**osbpl11 – Oxysterol-binding protein in Danio rerio**

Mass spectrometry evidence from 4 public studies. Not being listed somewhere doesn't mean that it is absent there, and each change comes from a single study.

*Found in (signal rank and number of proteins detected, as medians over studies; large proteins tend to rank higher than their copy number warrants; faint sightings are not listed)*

larval trunk	no. 3400 of 6800 (1 study)
larva	no. 3400 of 6000 (1 study)
embryo	no. 4400 of 7700 (1 study)
PAC2 cells	no. 4300 of 6400 (1 study)